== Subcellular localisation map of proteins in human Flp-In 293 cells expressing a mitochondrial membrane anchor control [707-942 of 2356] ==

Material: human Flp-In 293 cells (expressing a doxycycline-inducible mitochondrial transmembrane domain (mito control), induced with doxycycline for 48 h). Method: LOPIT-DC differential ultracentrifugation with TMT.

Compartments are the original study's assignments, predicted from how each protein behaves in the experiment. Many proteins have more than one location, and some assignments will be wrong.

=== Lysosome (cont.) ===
Gene	Note
LIPA	
MAN2B1	
MANBA	
NAGA	
NAGLU	
NEU1	
NPC2	
PLA2G15	
PLBD2	
PPT1	
PPT2	
PRCP	
RNASET2	
SCARB2	
SCPEP1	annotated in UniProt as secreted
SIAE	
STK11IP	annotated in UniProt as cytoplasm
TPP1	
TTYH3	annotated in UniProt as cell membrane

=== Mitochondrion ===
Symbol	Note
AARS2	
AASS	
ABAT	
ABCB10	
ABCB7	
ABCB8	
ABHD10	
ABHD11	
ACAA2	
ACAD9	
ACADM	
ACADS	
ACADSB	
ACADVL	
ACO2	
ACOT1	annotated in UniProt as cytoplasm and cytosol
ACOT13	
ACOT9	
ACP6	
ACSF2	
ACSF3	
ACSS1	
ACSS3	
AFG3L2	
AGK	
AGO3	annotated in UniProt as cytoplasm and p-body
AGPAT5	
AK2	
AK3	
AK4	
AKAP1	
ALAS1	
ALDH1B1	
ALDH1L2	
ALDH2	
ALDH4A1	
ALDH5A1	
ALDH6A1	
ALDH7A1	
ALDH9A1	annotated in UniProt as cytoplasm and cytosol
ALKBH1	
APOO	
APOOL	
ARG2	
ARMC1	
ARMC10	
ARMCX2	
ARMCX3	
ATAD1	
ATP5F1A	
ATP5F1B	
ATP5F1C	
ATP5F1D	
ATP5IF1	
ATP5ME	
ATP5MF	
ATP5MG	
ATP5MJ	
ATP5MK	
ATP5PB	
ATP5PD	
ATP5PF	
ATP5PO	
ATPAF1	
ATPAF2	
AUH	
BAK1	
BAX	
BCAT2	
BCKDHB	
BCKDK	
BCL2L13	
BCS1L	
BPHL	
C8orf82	
CARS2	
CBR4	
CCDC127	
CCDC51	
CCDC90B	
CDK5RAP1	
CGN	annotated in UniProt as cell junction and tight junction
CGNL1	annotated in UniProt as cell junction and tight junction
CHCHD1	
CHCHD10	
CHCHD2	
CHCHD3	
CHCHD4	
CHCHD5	
CHCHD6	
CHCHD7	
CHDH	
CISD1	
CISD3	
CKMT1A	
CLPB	
CLPP	
CLPX	
CLYBL	
CMC1	
CMC2	
CMC4	
COA1	
COA3	
COA4	
COA5	
COA6	
COA7	
COMTD1	annotated in UniProt as membrane
COQ3	
COQ5	
COQ6	
COQ7	
COQ8A	
COQ8B	
COQ9	
COX11	
COX15	
COX17	
COX19	
COX4I1	
COX5A	
COX5B	
COX6B1	
COX6C	
COX7A2	
COX7A2L	
COX7C	
CPOX	
CPT2	
CRAT	
CRYZ	annotated in UniProt as cytoplasm
CS	
CYB5R1	annotated in UniProt as membrane
CYC1	
CYCS	
D2HGDH	
DAP3	
DARS2	
DBT	
DCXR	annotated in UniProt as membrane
DDX28	
DGLUCY	
DGUOK	
DHODH	
DHTKD1	
DIABLO	
DLAT	
DLD	
DLST	
DMAC2	
DMAC2L	
DNAJA3	
DNAJC11	
DNAJC19	
EARS2	
ECH1	
ECHS1	
ECI1	
ECSIT	
ELAC2	
ENDOG	
ERAL1	
ETFA	
ETFB	
ETFDH	
ETHE1	
EXD2	
EXOG	
FAHD1	
FAHD2A	
FAM136A	
FAM162A	
FAM210A	
FAM210B	
FARS2	
FASTKD1	
FASTKD2	
FASTKD3	
FASTKD5	
FDX1	
FDX2	
FDXR	
FECH	
FEM1B	annotated in UniProt as cytoplasm and nucleus
FH	
FLAD1	
FMC1	
FOXRED1	
FPGS	
FUNDC1	
FUNDC2	
FXN	
GADD45GIP1	
GATB	
GATC	
GCAT	
GCDH	
GCSH	
GDAP1	
GFER	
GFM1	
GFM2	
GHITM	
GK	
GLDC	
GLRX5	
GLS	
GLUD1	
GOT2	
GPD2	
GPT2	
GPX1	
GRPEL2	
GRSF1	
GTPBP10	annotated in UniProt as nucleus and nucleolus
GTPBP3	